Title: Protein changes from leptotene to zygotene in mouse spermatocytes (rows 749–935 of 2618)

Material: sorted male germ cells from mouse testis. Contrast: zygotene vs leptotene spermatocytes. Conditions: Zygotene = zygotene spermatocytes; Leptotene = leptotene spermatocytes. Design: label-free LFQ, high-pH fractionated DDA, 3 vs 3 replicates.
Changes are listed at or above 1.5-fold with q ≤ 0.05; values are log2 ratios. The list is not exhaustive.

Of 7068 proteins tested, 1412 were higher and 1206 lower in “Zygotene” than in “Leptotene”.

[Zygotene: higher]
Gene	Protein id	Protein name	Log2 ratio	Consistent replicates
Ptpn13	Q64512	Tyrosine-protein phosphatase non-receptor type 13	+1.6	3/3
Spag4	Q9JJF2	Sperm-associated antigen 4 protein	+1.6	3/3
Cadm1	Q8R5M8	Cell adhesion molecule 1	+1.6	3/3
Myo1f	P70248	Unconventional myosin-If	+1.6	3/3
Serpini1	O35684	Neuroserpin	+1.6	3/3
Gnas	Q6R0H7	Guanine nucleotide-binding protein G(s) subunit alpha isoforms XLas	+1.6	3/3
Pbx3	O35317	Pre-B-cell leukemia transcription factor 3	+1.6	3/3
Evl	P70429	Ena/VASP-like protein	+1.6	3/3
Mthfs	Q9D110	5-formyltetrahydrofolate cyclo-ligase	+1.6	3/3
Zdhhc13	Q9CWU2	Palmitoyltransferase ZDHHC13	+1.6	3/3
Kdm5b	Q80Y84	Lysine-specific demethylase 5B	+1.6	3/3
Ifi30	Q9ESY9	Gamma-interferon-inducible lysosomal thiol reductase	+1.6	3/3
Spdl1	Q923A2	Protein Spindly	+1.6	3/3
Smim8	Q9CQQ0	Small integral membrane protein 8	+1.6	3/3
Ropn1l	Q9EQ00	Ropporin-1-like protein	+1.6	3/3
Inpp5k	Q8C5L6	Inositol polyphosphate 5-phosphatase K	+1.6	3/3
Slc25a24	Q8BMD8	Mitochondrial adenyl nucleotide antiporter SLC25A24	+1.6	3/3
Cabs1	Q8C633	Calcium-binding and spermatid-specific protein 1	+1.6	3/3
Aldh6a1	Q9EQ20	Methylmalonate-semialdehyde/malonate-semialdehyde dehydrogenase [acylating], mitochondrial	+1.6	3/3
Nras	P08556	GTPase NRas	+1.5	3/3
Dop1a	Q8BL99	Protein DOP1A	+1.5	3/3
Sdhd	Q9CXV1	Succinate dehydrogenase [ubiquinone] cytochrome b small subunit, mitochondrial	+1.5	3/3
Rala	P63321	Ras-related protein Ral-A	+1.5	3/3
Enpp4	Q8BTJ4	Bis(5'-adenosyl)-triphosphatase enpp4	+1.5	3/3
Adarb1	Q91ZS8	Double-stranded RNA-specific editase 1	+1.5	3/3
Gzf1	Q4VBD9	GDNF-inducible zinc finger protein 1	+1.5	3/3
Shcbp1l	Q3TTP0	Testicular spindle-associated protein SHCBP1L	+1.5	3/3
Nrm	Q8VC65	Nurim	+1.5	3/3
Slc25a40	Q8BGP6	Mitochondrial glutathione transporter SLC25A40	+1.5	3/3
Abhd12	Q99LR1	Lysophosphatidylserine lipase ABHD12	+1.5	3/3
Nol12	Q8BG17	Nucleolar protein 12	+1.5	3/3
Derl2	Q8BNI4	Derlin-2	+1.5	3/3
App	P12023	Amyloid-beta precursor protein	+1.5	3/3
Tsen15	Q8R3W5	tRNA-splicing endonuclease subunit Sen15	+1.5	3/3
Mtmr1	Q9Z2C4	Phosphatidylinositol-3-phosphate phosphatase MTMR1	+1.5	3/3
Rabl3	Q9D4V7	Rab-like protein 3	+1.5	3/3
Cnpy3	Q9DAU1	Protein canopy homolog 3	+1.5	3/3
Ttf1	Q62187	Transcription termination factor 1	+1.5	3/3
Ctbs	Q8R242	Di-N-acetylchitobiase	+1.5	3/3
Ube2s	Q921J4	Ubiquitin-conjugating enzyme E2 S	+1.5	3/3
Chid1	Q922Q9	Chitinase domain-containing protein 1	+1.5	3/3
Slc25a12	Q8BH59	Electrogenic aspartate/glutamate antiporter SLC25A12, mitochondrial	+1.5	3/3
Lman2	Q9DBH5	Vesicular integral-membrane protein VIP36	+1.5	3/3
Trnau1ap	Q80VC6	tRNA selenocysteine 1-associated protein 1	+1.5	3/3
Hspa5	P20029	Endoplasmic reticulum chaperone BiP	+1.5	3/3
Tmem87b	Q8BKU8	Transmembrane protein 87B	+1.5	3/3
Abcd1	P48410	ATP-binding cassette sub-family D member 1	+1.5	3/3
Mdc1	Q5PSV9	Mediator of DNA damage checkpoint protein 1	+1.5	3/3
Rhog	P84096	Rho-related GTP-binding protein RhoG	+1.5	3/3
Tmed3	Q78IS1	Transmembrane emp24 domain-containing protein 3	+1.5	3/3
Tmco3	Q8BH01	Transmembrane and coiled-coil domain-containing protein 3	+1.5	3/3
Dync2li1	Q8K0T2	Cytoplasmic dynein 2 light intermediate chain 1	+1.5	3/3
Actl7b	Q9QY83	Actin-like protein 7B	+1.5	3/3
Sdhc	Q9CZB0	Succinate dehydrogenase cytochrome b560 subunit, mitochondrial	+1.5	3/3
Tapt1	Q4VBD2	Transmembrane anterior posterior transformation protein 1	+1.5	3/3
Fut8	Q9WTS2	Alpha-(1,6)-fucosyltransferase	+1.5	3/3
Ostc	Q78XF5	Oligosaccharyltransferase complex subunit OSTC	+1.5	3/3
Srbd1	Q497V5	S1 RNA-binding domain-containing protein 1	+1.5	3/3
Top2b	Q64511	DNA topoisomerase 2-beta	+1.5	3/3
Slc25a25	A2ASZ8	Mitochondrial adenyl nucleotide antiporter SLC25A25	+1.4	3/3
Cep290	Q6A078	Centrosomal protein of 290 kDa	+1.4	3/3
Cisd2	Q9CQB5	CDGSH iron-sulfur domain-containing protein 2	+1.4	3/3
Slc25a19	Q9DAM5	Mitochondrial thiamine pyrophosphate carrier	+1.4	3/3
Ndufaf7	Q9CWG8	Protein arginine methyltransferase NDUFAF7, mitochondrial	+1.4	3/3
Themis2	Q91YX0	Protein THEMIS2	+1.4	2/2
Rabgap1l	A6H6A9	Rab GTPase-activating protein 1-like	+1.4	3/3
Atp9b	P98195	Probable phospholipid-transporting ATPase IIB	+1.4	3/3
Mtnd5	P03921	NADH-ubiquinone oxidoreductase chain 5	+1.4	3/3
Ly6k	Q9CWP4	Lymphocyte antigen 6K	+1.4	3/3
Grn	P28798	Progranulin	+1.4	3/3
Jagn1	Q5XKN4	Protein jagunal homolog 1	+1.4	3/3
Ptpdc1	Q6NZK8	Protein tyrosine phosphatase domain-containing protein 1	+1.4	3/3
Pdk2	Q9JK42	[Pyruvate dehydrogenase (acetyl-transferring)] kinase isozyme 2, mitochondrial	+1.4	3/3
L2hgdh	Q91YP0	L-2-hydroxyglutarate dehydrogenase, mitochondrial	+1.4	3/3
Mynn	Q99MD8	Myoneurin	+1.4	3/3
Sil1	Q9EPK6	Nucleotide exchange factor SIL1	+1.4	3/3
Spg21	Q9CQC8	Maspardin	+1.4	3/3
Zfp62	Q8C827	Zinc finger protein 62	+1.4	3/3
Myl4	P09541	Myosin light chain 4	+1.4	3/3
Ankrd40	Q5SUE8	Ankyrin repeat domain-containing protein 40	+1.4	3/3
Ppp2r3d	Q9Z176	Serine/threonine-protein phosphatase 2A regulatory subunit B'' subunit delta	+1.4	3/3
Spryd7	Q3TFQ1	SPRY domain-containing protein 7	+1.4	3/3
Abcc10	Q8R4P9	ATP-binding cassette sub-family C member 10	+1.4	3/3
Ctsl	P06797	Procathepsin L	+1.4	3/3
Tmem97	Q8VD00	Sigma intracellular receptor 2	+1.4	3/3
Tusc3	Q8BTV1	Dolichyl-diphosphooligosaccharide--protein glycosyltransferase subunit TUSC3	+1.4	3/3
Dad1	P61804	Dolichyl-diphosphooligosaccharide--protein glycosyltransferase subunit DAD1	+1.4	3/3
Ldhc	P00342	L-lactate dehydrogenase C chain	+1.4	3/3
Kmt2c	Q8BRH4	Histone-lysine N-methyltransferase 2C	+1.4	3/3
Tmem38b	Q9DAV9	Trimeric intracellular cation channel type B	+1.4	3/3
Bgn	P28653	Biglycan	+1.4	3/3
Mmut	P16332	Methylmalonyl-CoA mutase, mitochondrial	+1.4	3/3
Twnk	Q8CIW5	Twinkle mtDNA helicase	+1.4	3/3
Usp16	Q99LG0	Ubiquitin carboxyl-terminal hydrolase 16	+1.4	3/3

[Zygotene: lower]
Gene name	Protein id	Description	Log2 ratio	Consistent replicates
Tagln	P37804	Transgelin	-1.5	3/3
Tgs1	Q923W1	Trimethylguanosine synthase	-1.5	3/3
Homer2	Q9QWW1	Homer protein homolog 2	-1.5	3/3
Plin3	Q9DBG5	Perilipin-3	-1.5	3/3
Pcgf1	Q8R023	Polycomb group RING finger protein 1	-1.5	3/3
Col1a1	P11087	Collagen alpha-1(I) chain	-1.5	3/3
Hmga1	P17095	High mobility group protein HMG-I/HMG-Y	-1.5	3/3
Fam13b	Q8K2H3	Protein FAM13B	-1.5	3/3
Grcc10	O35127	Protein C10	-1.5	3/3
Dstyk	Q6XUX1	Dual serine/threonine and tyrosine protein kinase	-1.5	3/3
Aldoc	P05063	Fructose-bisphosphate aldolase C	-1.5	3/3
Malt1	Q2TBA3	Mucosa-associated lymphoid tissue lymphoma translocation protein 1 homolog	-1.5	3/3
Phf8	Q80TJ7	Histone lysine demethylase PHF8	-1.5	3/3
Tonsl	Q6NZL6	Tonsoku-like protein	-1.5	3/3
Ddrgk1	Q80WW9	DDRGK domain-containing protein 1	-1.5	3/3
Lgalsl	Q8VED9	Galectin-related protein	-1.5	3/3
Serpina3k	P07759	Serine protease inhibitor A3K	-1.5	3/3
Slf2	Q6P9P0	SMC5-SMC6 complex localization factor protein 2	-1.5	3/3
Wiz	O88286	Protein Wiz	-1.5	3/3
Heatr5a	Q5PRF0	HEAT repeat-containing protein 5A	-1.5	3/3
Rbm44	Q3V089	RNA-binding protein 44	-1.5	3/3
Cdkn2aipnl	Q9D211	CDKN2AIP N-terminal-like protein	-1.5	3/3
Mei1	Q9D4I2	Meiosis inhibitor protein 1	-1.5	3/3
Sfn	O70456	14-3-3 protein sigma	-1.5	3/3
Chek2	Q9Z265	Serine/threonine-protein kinase Chk2	-1.4	3/3
Tnip2	Q99JG7	TNFAIP3-interacting protein 2	-1.4	2/2
Crtc1	Q68ED7	CREB-regulated transcription coactivator 1	-1.4	3/3
Dennd2b	Q924W7	DENN domain-containing protein 2B	-1.4	3/3
Trmt112	Q9DCG9	Multifunctional methyltransferase subunit TRM112-like protein	-1.4	3/3
Gsta1	P13745	Glutathione S-transferase A1	-1.4	2/2
Ggps1	Q9WTN0	Geranylgeranyl pyrophosphate synthase	-1.4	3/3
Rpusd1	Q8VCZ8	RNA pseudouridylate synthase domain-containing protein 1	-1.4	2/2
Syne2	Q6ZWQ0	Nesprin-2	-1.4	3/3
Pak2	Q8CIN4	Serine/threonine-protein kinase PAK 2	-1.4	3/3
Rnf168	Q80XJ2	E3 ubiquitin-protein ligase RNF168	-1.4	3/3
Gspt2	Q149F3	Eukaryotic peptide chain release factor GTP-binding subunit ERF3B	-1.4	3/3
Pdzd11	Q9CZG9	PDZ domain-containing protein 11	-1.4	3/3
Phc2	Q9QWH1	Polyhomeotic-like protein 2	-1.4	3/3
Klhdc4	Q921I2	Kelch domain-containing protein 4	-1.4	3/3
Slx9	P58468	Ribosome biogenesis protein SLX9 homolog	-1.4	3/3
Tnrc6a	Q3UHK8	Trinucleotide repeat-containing gene 6A protein	-1.4	3/3
Riox2	Q8CD15	Ribosomal oxygenase 2	-1.4	3/3
Ovca2	Q9D7E3	Esterase OVCA2	-1.4	3/3
Knop1	Q9Z2Q2	Lysine-rich nucleolar protein 1	-1.4	3/3
Phf21a	Q6ZPK0	PHD finger protein 21A	-1.4	3/3
Tppp3	Q9CRB6	Tubulin polymerization-promoting protein family member 3	-1.4	3/3
Tnc	Q80YX1	Tenascin	-1.4	3/3
Pxdn	Q3UQ28	Peroxidasin homolog	-1.4	3/3
Tmtc4	Q8BG19	Protein O-mannosyl-transferase TMTC4	-1.4	3/3
Lrrfip1	Q3UZ39	Leucine-rich repeat flightless-interacting protein 1	-1.4	3/3
Wdr6	Q99ME2	tRNA (34-2'-O)-methyltransferase regulator WDR6	-1.4	3/3
Atg101	Q9D8Z6	Autophagy-related protein 101	-1.4	3/3
Adam10	O35598	Disintegrin and metalloproteinase domain-containing protein 10	-1.4	3/3
Camk1	Q91YS8	Calcium/calmodulin-dependent protein kinase type 1	-1.4	3/3
Ncor2	Q9WU42	Nuclear receptor corepressor 2	-1.4	3/3
Cdc123	Q8CII2	Translation initiation factor eIF2 assembly protein	-1.4	3/3
Cpeb1	P70166	Cytoplasmic polyadenylation element-binding protein 1	-1.4	3/3
Camsap2	Q8C1B1	Calmodulin-regulated spectrin-associated protein 2	-1.4	3/3
Eaf1	Q9D4C5	ELL-associated factor 1	-1.4	3/3
Cdkn2d	Q60773	Cyclin-dependent kinase 4 inhibitor D	-1.4	3/3
Ring1	O35730	E3 ubiquitin-protein ligase RING1	-1.4	3/3
Ammecr1	Q9JHT5	Nuclear protein AMMECR1	-1.4	3/3
Manea	Q6NXH2	Glycoprotein endo-alpha-1,2-mannosidase	-1.4	3/3
Adprm	Q99KS6	Manganese-dependent ADP-ribose/CDP-alcohol diphosphatase	-1.4	3/3
Mutyh	Q99P21	Adenine DNA glycosylase	-1.4	3/3
Ercc8	Q8CFD5	DNA excision repair protein ERCC-8	-1.4	3/3
Orc4	O88708	Origin recognition complex subunit 4	-1.4	3/3
Arnt	P53762	Aryl hydrocarbon receptor nuclear translocator	-1.4	3/3
Irgq	Q8VIM9	Immunity-related GTPase family Q protein	-1.4	3/3
Ptk7	Q8BKG3	Inactive tyrosine-protein kinase 7	-1.3	3/3
Cxadr	P97792	Coxsackievirus and adenovirus receptor homolog	-1.3	3/3
Vil1	Q62468	Villin-1	-1.3	3/3
Bend3	Q6PAL0	BEN domain-containing protein 3	-1.3	2/2
Alad	P10518	Delta-aminolevulinic acid dehydratase	-1.3	3/3
Asb3	Q9WV72	Ankyrin repeat and SOCS box protein 3	-1.3	3/3
Oxa1l	Q8BGA9	Mitochondrial inner membrane protein OXA1L	-1.3	3/3
Rrm1	P07742	Ribonucleoside-diphosphate reductase large subunit	-1.3	3/3
Cnbp	P53996	CCHC-type zinc finger nucleic acid binding protein	-1.3	3/3
Fam193a	Q8CGI1	Protein FAM193A	-1.3	3/3
Tpk1	Q9R0M5	Thiamine pyrophosphokinase 1	-1.3	3/3
Pwwp3a	Q6DID5	PWWP domain-containing DNA repair factor 3A	-1.3	3/3
Znf346	Q9R0B7	Zinc finger protein 346	-1.3	3/3
Trim44	Q9QXA7	Tripartite motif-containing protein 44	-1.3	3/3
Spag7	Q7TNE3	Sperm-associated antigen 7	-1.3	3/3
Wdr55	Q9CX97	WD repeat-containing protein 55	-1.3	3/3
Tubgcp6	G5E8P0	Gamma-tubulin complex component 6	-1.3	3/3
Kif20b	Q80WE4	Kinesin-like protein KIF20B	-1.3	3/3
Psmb4	P99026	Proteasome subunit beta type-4	-1.3	3/3
Khdrbs3	Q9R226	KH domain-containing, RNA-binding, signal transduction-associated protein 3	-1.3	3/3
Brd4	Q9ESU6	Bromodomain-containing protein 4	-1.3	3/3
Bcl9	Q9D219	B-cell CLL/lymphoma 9 protein	-1.3	3/3
Utp14a	Q640M1	U3 small nucleolar RNA-associated protein 14 homolog A	-1.3	3/3
Lpin1	Q91ZP3	Phosphatidate phosphatase LPIN1	-1.3	2/2